Title: Staphylococcus aureus Transcriptional regulator, TetR family (SAUSA300_2300)

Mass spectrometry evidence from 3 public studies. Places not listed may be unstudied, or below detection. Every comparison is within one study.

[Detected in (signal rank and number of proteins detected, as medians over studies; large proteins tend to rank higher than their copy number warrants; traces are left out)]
cultured cells — no. 1200 of 1900 (1 study)

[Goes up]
Staphylococcus aureus USA300 LAC wild-type cells grown in TSB; 500 µM 2,2-dipyridyl (6 h) vs untreated: 2-fold (n=3)
Staphylococcus aureus USA300 Lac (JE2) cells; 6 µM L15 (5 h) vs DMSO: 1.6-fold (n=4)

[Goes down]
cells of Staphylococcus aureus USA300 LAC grown in TSB; 16 h vs 3 h of growth: 1.6-fold (n=4)